EFTS (Elongation factor Ts, mitochondrial) in Zea mays

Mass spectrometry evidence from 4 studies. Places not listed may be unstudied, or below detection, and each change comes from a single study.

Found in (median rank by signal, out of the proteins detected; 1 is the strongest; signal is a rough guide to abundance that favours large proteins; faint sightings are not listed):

leaf: #800 of 1600 (2 studies, 600 to 1000)
root: #2100 of 5200 (1 study)

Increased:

SLB-resistant line L66 vs susceptible line L51, 4 days after B. maydis inoculation — leaves of popcorn (Zea mays) inbred plants at V4 stage inoculated with Bipolaris maydis — quantified only in resistant 4 days (n=3)
water stress vs well-watered — leaves of drought-sensitive popcorn inbred line L61 (Zea mays var. everta) — 1.5x (n=3)